# Sus scrofa ITGB4, Integrin beta

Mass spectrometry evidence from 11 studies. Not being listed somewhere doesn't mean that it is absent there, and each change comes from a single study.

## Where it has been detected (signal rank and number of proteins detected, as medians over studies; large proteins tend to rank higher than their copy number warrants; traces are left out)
- anterior pituitary cells  rank 110 of 6400 (1 study)
- pancreatic ductal organoids  rank 230 of 8300 (1 study)
- endometrium  rank 470 of 5100 (1 study)
- stomach fundus  rank 350 of 2400 (1 study)
- cecum  rank 890 of 3500 (1 study)
- lung  rank 1000 of 4600 (1 study)
- duodenum  rank 920 of 3500 (1 study)
- vocal fold  rank 630 of 1600 (1 study)
- proximal colon  rank 1000 of 3500 (1 study)
- stomach pylorus  rank 990 of 3000 (1 study)
- ileum  rank 1100 of 3300 (1 study)
- distal colon  rank 1100 of 3200 (1 study)
- breast  rank 1100 of 2200 (1 study)
- jejunum  rank 1700 of 3500 (1 study)
- IPEC-J2 cells (Sus scrofa with Salmonella enterica)  rank 1400 of 2100 (1 study)
- pancreas  rank 3800 of 6900 (1 study)
- lung  rank 4100 of 6100 (1 study)

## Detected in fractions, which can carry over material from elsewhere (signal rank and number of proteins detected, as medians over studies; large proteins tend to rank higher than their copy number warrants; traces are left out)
- gastric parietal cells, stimulation-associated vesicles  rank 300 of 2400 (1 study)
- gastric parietal cells, tubulovesicles  rank 360 of 2400 (1 study)